Ribulose-phosphate 3-epimerase (At3g01850), Arabidopsis thaliana

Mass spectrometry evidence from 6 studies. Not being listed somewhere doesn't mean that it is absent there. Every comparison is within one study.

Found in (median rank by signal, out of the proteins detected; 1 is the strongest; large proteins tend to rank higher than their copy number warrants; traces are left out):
leaf  #1500 of 3700 (1 study)
seed  #3800 of 7800 (1 study)
seedling  #3600 of 6500 (2 studies, 3500 to 3700)
whole plant  #4500 of 8500 (2 studies, 3200 to 5900)

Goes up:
nitrogen starvation vs control with nitrogen, in atg7 knockout — Arabidopsis thaliana plants — 1.7× (n=4)
nitrogen starvation vs control with nitrogen, in atg8 nine-gene mutant — Arabidopsis thaliana plants — 1.8× (n=4)